== RETREG1-3/ARL6IP-like N-terminal reticulon-homology domain-containing protein (FAM134C), Gallus gallus [A0A3Q2UKZ0] ==

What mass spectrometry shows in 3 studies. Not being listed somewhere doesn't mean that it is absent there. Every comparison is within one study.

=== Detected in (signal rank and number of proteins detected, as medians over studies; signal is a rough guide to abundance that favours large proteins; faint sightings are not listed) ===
midbrain	no. 2000 of 5800 (1 study)
chondrogenic micromass culture	no. 3500 of 5900 (1 study)

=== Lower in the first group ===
day 15 vs day 1 of chondrogenic culture — chondrogenic micromass cultures from chicken embryonic limb bud chondroprogenitor cells — 2.4× (n=3)
day 6 vs day 1 of chondrogenic culture — chondrogenic micromass cultures from chicken embryonic limb bud chondroprogenitor cells — 2.1× (n=3)

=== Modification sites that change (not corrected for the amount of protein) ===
S297 phosphorylation (A0A3Q2UKZ0): 4 h incubation at 37.8 °C vs diapause — chicken embryos (blastoderm) — 1.4× lower (n=3)